Macaca fascicularis ATP1A1 Sodium/potassium-transporting ATPase subunit alpha

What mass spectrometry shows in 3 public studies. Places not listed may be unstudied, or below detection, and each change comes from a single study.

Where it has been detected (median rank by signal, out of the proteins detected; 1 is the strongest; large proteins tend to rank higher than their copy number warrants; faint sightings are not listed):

  cerebral cortex	no. 45 of 5300 (1 study)
  spinal cord	no. 60 of 5200 (1 study)
  liver	no. 840 of 4300 (1 study)

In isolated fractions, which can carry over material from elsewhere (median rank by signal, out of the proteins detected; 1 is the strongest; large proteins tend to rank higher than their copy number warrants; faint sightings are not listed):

  cerebral cortex, synaptosomes	no. 14 of 7900 (1 study)